## TRAPPC9 Trafficking protein particle complex subunit 9, Sus scrofa [A0A8W4FKK1]

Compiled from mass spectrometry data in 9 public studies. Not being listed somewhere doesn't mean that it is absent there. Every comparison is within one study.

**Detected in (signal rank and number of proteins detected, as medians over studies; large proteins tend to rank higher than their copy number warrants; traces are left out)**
- left ventricle	rank 400 of 5000 (1 study)
- right ventricle	rank 640 of 5000 (1 study)
- right atrium	rank 780 of 5200 (1 study)
- lung	rank 1700 of 6100 (1 study)
- cerebral cortex	rank 1700 of 4600 (1 study)
- caudate nucleus	rank 1900 of 5100 (1 study)
- kidney	rank 2100 of 3300 (1 study)
- pancreatic ductal organoids	rank 4000 of 8300 (1 study)
- pancreas	rank 3600 of 6000 (1 study)
- longissimus dorsi muscle	rank 3300 of 5100 (1 study)
- lung	rank 3200 of 4600 (1 study)
- anterior pituitary cells	rank 3900 of 6400 (1 study)